# Homo sapiens Vinculin (B4E3Q9)

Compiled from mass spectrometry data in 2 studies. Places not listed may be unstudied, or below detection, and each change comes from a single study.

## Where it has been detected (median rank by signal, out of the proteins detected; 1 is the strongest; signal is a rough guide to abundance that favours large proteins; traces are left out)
U-87 MG cells [no. 3800 of 7400 (1 study)]
GAMG cells [no. 3900 of 7400 (1 study)]
gingival fibroblasts (Homo sapiens with Human alphaherpesvirus 1) [no. 3600 of 5200 (1 study)]
A549 cells [no. 5200 of 8200 (1 study)]
HaCaT cells [no. 5300 of 8400 (1 study)]

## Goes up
HSV-1 infection 36 h vs 0 h, in human gingival fibroblasts cultured in vitro: 1.8-fold (n=3)